Mus musculus Atp6v0d1 (V-type proton ATPase subunit d 1) (entries 1 to 235 of 471)

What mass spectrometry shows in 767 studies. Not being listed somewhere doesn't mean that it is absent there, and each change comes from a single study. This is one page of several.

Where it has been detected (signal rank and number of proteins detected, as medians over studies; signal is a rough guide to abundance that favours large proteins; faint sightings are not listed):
* olfactory bulb [no. 130 of 3600 (3 studies, 90 to 280)]
* hypothalamus [no. 140 of 3900 (9 studies, middle half 94 to 240)]
* dentate gyrus [no. 160 of 3800 (2 studies, 86 to 240)]
* hippocampus [no. 180 of 4100 (47 studies, middle half 120 to 260)]
* hippocampal neurons [no. 260 of 7300 (2 studies, 250 to 260)]
* macrophages [no. 240 of 5500 (2 studies, 160 to 310)]
* hippocampal CA pyramidal cell layer [no. 200 of 3800 (1 study)]
* splenic red pulp macrophages [no. 260 of 6400 (1 study)]
* cerebral cortex [no. 220 of 4500 (15 studies, middle half 150 to 290)]
* mixed forebrain culture [no. 200 of 3300 (1 study)]
* dentate gyrus granule cell layer [no. 210 of 3700 (1 study)]
* neural retina [no. 280 of 6200 (2 studies, 270 to 300)]
* brain [no. 240 of 4400 (48 studies, middle half 160 to 400)]
* MIN6 cells [no. 280 of 5600 (2 studies, 260 to 310)]
* nucleus accumbens [no. 150 of 1700 (4 studies, 130 to 170)]
* striatum [no. 260 of 4700 (11 studies, middle half 180 to 390)]
* medial forebrain bundle [no. 150 of 1500 (1 study)]
* cerebellum [no. 230 of 3500 (12 studies, middle half 160 to 320)]
* primary neurons [no. 280 of 5000 (2 studies, 140 to 420)]
* cone photoreceptors [no. 140 of 1100 (1 study)]
* frontal cortex [no. 280 of 4200 (3 studies, 76 to 820)]
* caudate putamen [no. 160 of 1500 (1 study)]
* prefrontal cortex [no. 330 of 5600 (4 studies, 160 to 370)]
* Hoxb8-derived neutrophils [no. 280 of 3900 (1 study)]
* Hoxb8-derived macrophages [no. 330 of 5100 (2 studies, 290 to 360)]
* thalamus [no. 340 of 5200 (2 studies, 160 to 510)]
* spinal cord macrophages [no. 430 of 8400 (1 study)]
* hepatoma cells [no. 460 of 8600 (1 study)]
* bone marrow-derived macrophages [no. 300 of 3600 (13 studies, middle half 280 to 510)]
* mini-oocytes [no. 400 of 6000 (1 study)]
* peritoneal macrophages [no. 430 of 6800 (1 study)]
* corpus callosum [no. 380 of 5100 (2 studies, 310 to 440)]
* preosteoclasts [no. 400 of 5600 (1 study)]
* cortex [no. 270 of 2500 (5 studies, 140 to 280)]
* bone marrow-derived dendritic cells (Mus musculus with Murine coronavirus) [no. 270 of 2600 (1 study)]
* late 2-cell embryo [no. 400 of 5200 (2 studies, 360 to 440)]
* midbrain [no. 400 of 5100 (1 study)]
* liver-recruited macrophages [no. 390 of 4600 (1 study)]
* forebrain [no. 390 of 4700 (2 studies, 290 to 500)]
* ventral tegmental area [no. 330 of 3200 (1 study)]
* medial prefrontal cortex [no. 280 of 2400 (1 study)]
* late 1-cell embryo [no. 420 of 5200 (2 studies, 360 to 480)]
* cultured hippocampal neurons [no. 380 of 4400 (1 study)]
* motor cortex [no. 270 of 2100 (1 study)]
* cortical neurons [no. 420 of 4900 (9 studies, middle half 320 to 900)]
* lymph node fibroblastic reticular cells [no. 320 of 2800 (1 study)]
* pancreatic islets [no. 470 of 5500 (7 studies, 150 to 760)]
* bone marrow-derived macrophages (Mus musculus with Mycobacterium avium) [no. 300 of 2100 (1 study)]
* circle of Willis [no. 420 of 4000 (1 study)]
* rod photoreceptors [no. 220 of 1100 (1 study)]
* microglia [no. 520 of 5600 (10 studies, middle half 360 to 590)]
* MII oocytes [no. 430 of 3800 (4 studies, 370 to 520)]
* cortico-hippocampal neurons [no. 440 of 3800 (1 study)]
* retina [no. 390 of 3100 (15 studies, middle half 300 to 580)]
* lung neutrophils [no. 450 of 4000 (2 studies, 330 to 560)]
* nucleus pulposus [no. 480 of 4300 (1 study)]
* BV-2 cells [no. 580 of 6000 (5 studies, 280 to 1400)]
* cerebral microvessels [no. 360 of 2300 (1 study)]
* kidney tubules [no. 580 of 6100 (2 studies, 510 to 650)]
* gonadal white adipocytes [no. 660 of 7600 (1 study)]
* GT1-7 cells [no. 460 of 3700 (1 study)]
* bone marrow-derived dendritic cells [no. 410 of 2900 (2 studies, 250 to 570)]
* calvaria [no. 520 of 4600 (1 study)]
* N9 microglia [no. 630 of 6300 (1 study)]
* cortical cultures [no. 520 of 4200 (1 study)]
* ventral mesencephalon [no. 310 of 1500 (1 study)]
* cortical cultures (Mus musculus with Human alphaherpesvirus 1) [no. 520 of 4100 (1 study)]
* C2C12 cells [no. 640 of 6100 (2 studies, 530 to 750)]
* hippocampal graft (Homo sapiens with Mus musculus) [no. 720 of 7600 (1 study)]
* hippocampal slice culture [no. 360 of 1800 (1 study)]
* NCU10K cells [no. 520 of 3600 (1 study)]
* spinal cord [no. 500 of 3300 (6 studies, 230 to 1600)]
* RAW264.7 cells (Mus musculus with Streptococcus suis) [no. 480 of 2800 (1 study)]
* full-grown oocytes [no. 530 of 3200 (2 studies, 270 to 780)]
* reprogrammed hepatocytes [no. 590 of 3800 (1 study)]
* Purkinje cells [no. 490 of 2600 (1 study)]
* 3T3-L1 adipocytes [no. 530 of 3000 (1 study)]
* IMG microglial cells [no. 870 of 7700 (2 studies, 450 to 1300)]
* alveolar macrophages [no. 630 of 4000 (1 study)]
* inhibitory forebrain neurons [no. 620 of 3800 (1 study)]
* forearm bone [no. 850 of 6400 (1 study)]
* peritoneal mast cells [no. 730 of 4700 (1 study)]
* glomerulus [no. 680 of 4100 (4 studies, 570 to 900)]
* kidney [no. 760 of 5100 (27 studies, middle half 510 to 840)]
* forebrain excitatory neurons [no. 730 of 4700 (1 study)]
* mast cells [no. 870 of 6600 (1 study)]
* Y1 cells [no. 630 of 3400 (1 study)]
* RAW264.7 cells [no. 760 of 4900 (5 studies, 620 to 1100)]
* germinal vesicle oocytes [no. 670 of 3800 (2 studies, 590 to 750)]
* glomeruli [no. 1100 of 9700 (1 study)]
* morula [no. 560 of 2400 (4 studies, 520 to 730)]
* Neuro-2a cells [no. 820 of 5200 (4 studies, 290 to 1300)]
* 2-cell embryo [no. 490 of 1800 (2 studies, 470 to 500)]
* hepatocytes [no. 720 of 3900 (5 studies, 570 to 2200)]
* bone marrow neutrophils [no. 740 of 4000 (3 studies, 290 to 900)]
* paw skin [no. 970 of 6900 (2 studies, 880 to 1100)]
* osteoclasts [no. 710 of 3400 (1 study)]
* hematopoietic progenitor cells [no. 980 of 6600 (1 study)]
* podocytes [no. 900 of 5500 (2 studies, 520 to 1300)]
* oocytes [no. 650 of 2800 (6 studies, 300 to 970)]
* pulmonary artery smooth muscle cells [no. 580 of 2200 (1 study)]
* 8-cell embryo [no. 540 of 1900 (4 studies, 390 to 720)]
* 1-cell embryo [no. 560 of 2000 (2 studies, 510 to 600)]
* B16-F10 cells [no. 1100 of 7400 (1 study)]
* monocytic MDSCs [no. 540 of 1900 (1 study)]
* peritoneal exudate cells [no. 870 of 4700 (1 study)]
* 4-cell embryo [no. 520 of 1700 (4 studies, 350 to 600)]
* gonadal white adipose tissue [no. 410 of 1000 (1 study)]
* B16 cells [no. 950 of 5600 (1 study)]
* cardiac outflow tract [no. 1000 of 6200 (1 study)]
* femur [no. 1000 of 6200 (1 study)]
* pelvis [no. 1000 of 6100 (1 study)]
* kidney glomerulus [no. 1200 of 8800 (1 study)]
* blastocyst [no. 870 of 4300 (4 studies, 630 to 1000)]
* astrocytes [no. 1100 of 6800 (2 studies, 610 to 1700)]
* lung fibroblasts [no. 1200 of 7100 (1 study)]
* bone marrow inflammatory monocytes [no. 1100 of 6700 (1 study)]
* tenocytes [no. 1100 of 6200 (1 study)]
* metaphase II oocytes [no. 580 of 1600 (1 study)]
* pancreas [no. 1200 of 7000 (3 studies, 890 to 1900)]
* intestinal epithelial cells [no. 1300 of 7300 (1 study)]
* reticulocytes [no. 660 of 2000 (1 study)]
* AML cells [no. 1100 of 5600 (1 study)]
* brainstem [no. 1100 of 5000 (2 studies, 290 to 1800)]
* J774A.1 cells [no. 1200 of 5900 (1 study)]
* fibroblasts [no. 1200 of 6400 (2 studies, 1000 to 1500)]
* pericytes [no. 1100 of 5000 (1 study)]
* embryo [no. 1200 of 5400 (2 studies, 680 to 1600)]
* iKras PDAC cells [no. 1100 of 5100 (1 study)]
* pluripotent stem cells [no. 1300 of 7000 (1 study)]
* mIMCD-3 cells [no. 1100 of 5100 (2 studies, 720 to 1600)]
* stomach [no. 1400 of 7700 (3 studies)]
* skin fibroblasts [no. 1200 of 5400 (1 study)]
* liver sinusoidal endothelial cells [no. 1300 of 6500 (1 study)]
* kidney (Mus musculus with Mouse kidney parvovirus) [no. 750 of 2100 (1 study)]
* visceral adipose tissue [no. 1300 of 6300 (2 studies, 980 to 1600)]
* suprachiasmatic nucleus [no. 640 of 1500 (1 study)]
* spinal cord stem cell cultures [no. 1200 of 4900 (1 study)]
* saliva [no. 860 of 2700 (1 study)]
* Hoxb8 progenitor cells [no. 1100 of 4800 (1 study)]
* KP-1 cells [no. 1000 of 3600 (1 study)]
* neuroblastoma tumor [no. 1500 of 8200 (2 studies, 940 to 2100)]
* pancreatic cancer cells [no. 1400 of 7100 (1 study)]
* subcutaneous adipose tissue [no. 1300 of 6200 (2 studies, 1000 to 1700)]
* brain endothelial cells [no. 1100 of 4300 (5 studies, 370 to 1400)]
* gastric epithelial cells [no. 1100 of 4400 (1 study)]
* oocytes and preimplantation embryos [no. 880 of 2600 (1 study)]
* C2C12 myotubes [no. 1100 of 3700 (4 studies, 350 to 2200)]
* immortalized macrophages [no. 1000 of 3400 (2 studies, 760 to 1300)]
* skin [no. 1300 of 5100 (2 studies, 840 to 1700)]
* cecal submucosal edema [no. 810 of 2100 (1 study)]
* BMA3.1A7 cells [no. 1300 of 5500 (1 study)]
* bEnd.3 cells [no. 1300 of 5300 (2 studies, 1000 to 1600)]
* spleen [no. 1500 of 6600 (11 studies, middle half 1100 to 1700)]
* calvarial osteoblasts [no. 1300 of 4800 (1 study)]
* colon epithelial cells [no. 1300 of 4700 (5 studies, 970 to 2000)]
* gonadal adipose tissue [no. 1500 of 6400 (1 study)]
* immortalized bone marrow-derived macrophages [no. 1200 of 4400 (5 studies, 780 to 2200)]
* dorsal root ganglion [no. 1700 of 7900 (3 studies, 1300 to 1700)]
* subcutaneous white adipose tissue [no. 1500 of 6100 (3 studies, 1100 to 1800)]
* epididymal white adipose tissue [no. 1400 of 5500 (4 studies, 990 to 2400)]
* bone marrow [no. 980 of 2600 (5 studies, 480 to 2000)]
* sciatic nerve [no. 1500 of 6400 (5 studies, 960 to 1800)]
* dorsal root ganglion macrophages [no. 820 of 1900 (1 study)]
* MutuDC cells [no. 1500 of 6400 (1 study)]
* granulosa cells [no. 1100 of 3200 (1 study)]
* leukemia stem cells [no. 1500 of 6100 (2 studies, 430 to 2600)]
* kidney cortex [no. 800 of 1700 (2 studies, 450 to 1200)]
* MEF cells [no. 1400 of 5100 (1 study)]
* cortical thymic epithelial cells [no. 1100 of 2900 (1 study)]
* lung [no. 1500 of 5700 (18 studies, middle half 1300 to 1900)]
* embryonic fibroblasts [no. 1400 of 5000 (25 studies, middle half 980 to 1600)]
* blood basophils [no. 1200 of 3700 (1 study)]
* MH22a cells [no. 1600 of 6300 (1 study)]
* liver [no. 1400 of 5100 (79 studies, middle half 1200 to 1700)]
* Hoxb8-FL cells [no. 1000 of 2600 (1 study)]
* intestinal villus [no. 650 of 1000 (1 study)]
* synovial fluid [no. 900 of 2000 (1 study)]
* AML12 cells [no. 1300 of 4100 (3 studies, 1200 to 1400)]
* NSC-34 cells [no. 1600 of 6300 (1 study)]
* KPK cells [no. 1200 of 3700 (1 study)]
* EpH4 cells [no. 880 of 1800 (1 study)]
* small intestine epithelium [no. 1300 of 4200 (2 studies, 1200 to 1500)]
* colon epithelium (Mus musculus with Citrobacter rodentium) [no. 1600 of 6300 (1 study)]
* intestinal smooth muscle [no. 650 of 960 (1 study)]
* primary hepatocytes [no. 1500 of 4900 (2 studies)]
* jejunum [no. 1600 of 5400 (3 studies, 1300 to 1800)]
* CLU177 cells [no. 1400 of 4100 (1 study)]
* lung tumor [no. 1500 of 5000 (2 studies, 1400 to 1700)]
* thymus [no. 1900 of 7800 (3 studies, 1600 to 2200)]
* large intestine [no. 1900 of 7300 (1 study)]
* bone marrow monocytes [no. 1400 of 4100 (1 study)]
* kidney medullary cells [no. 1500 of 4200 (1 study)]
* tendon [no. 1400 of 3600 (1 study)]
* type II pneumocytes [no. 910 of 1600 (1 study)]
* muscle [no. 1300 of 3500 (1 study)]
* liver endothelial cells [no. 1500 of 4100 (1 study)]
* embryonic cerebral cortex [no. 1800 of 6200 (2 studies, 1400 to 2200)]
* cortical GFP-negative cells [no. 1400 of 3900 (2 studies, 1200 to 1700)]
* activated B cells [no. 2000 of 7800 (2 studies, 1400 to 2600)]
* cultured microglia [no. 1900 of 7000 (1 study)]
* intestinal organoids [no. 1700 of 5300 (2 studies, 1400 to 2000)]
* sublingual gland [no. 1500 of 3900 (1 study)]
* cortical neurons (Mus musculus with West Nile virus) [no. 1600 of 4800 (1 study)]
* NIH-3T3 cells [no. 1600 of 4600 (6 studies, 1000 to 2500)]
* intestine [no. 1800 of 6000 (4 studies, 1400 to 2100)]
* brown adipose tissue [no. 1700 of 5300 (7 studies, 1500 to 2700)]
* natural killer cells [no. 1600 of 4600 (2 studies, 1300 to 1900)]
* embryonic stem cells [no. 1700 of 5000 (23 studies, middle half 1500 to 2300)]
* submandibular gland [no. 1500 of 3900 (1 study)]
* ML-1 cells [no. 2000 of 7000 (1 study)]
* cortical projection neurons [no. 930 of 1400 (1 study)]
* spermatocytes [no. 2000 of 7000 (1 study)]
* lacrimal gland [no. 940 of 1500 (1 study)]
* Hepa 1-6 cells [no. 1900 of 6100 (2 studies, 1400 to 2500)]
* testis [no. 1800 of 5100 (8 studies, middle half 1200 to 2000)]
* adipose tissue [no. 2000 of 6500 (1 study)]
* γδT17 cells [no. 1900 of 6100 (1 study)]
* aorta [no. 1600 of 4000 (4 studies, 1100 to 1900)]
* gastrocnemius muscle [no. 1700 of 4700 (2 studies, 1100 to 2400)]
* blood progenitor cells [no. 2300 of 8300 (1 study)]
* pancreatic epithelial cells [no. 1900 of 5400 (1 study)]
* cecum [no. 1600 of 4200 (1 study)]
* proximal colon [no. 2000 of 5900 (1 study)]
* diaphragm [no. 2000 of 6100 (1 study)]
* colon [no. 1500 of 3400 (9 studies, middle half 1500 to 1900)]
* urine [no. 1200 of 2000 (1 study)]
* right ventricle [no. 1800 of 4900 (3 studies, 1200 to 3400)]
* ovary [no. 2200 of 6900 (2 studies, 1800 to 2500)]
* alveolar type 2 cells [no. 1600 of 3700 (1 study)]
* LM3 cells [no. 2000 of 5800 (1 study)]
* mesangial cells [no. 1600 of 3500 (1 study)]
* cytotoxic T cells [no. 2100 of 6600 (5 studies, 1700 to 3600)]
* lens [no. 1500 of 3100 (2 studies, 1300 to 1600)]
* head [no. 2000 of 5800 (1 study)]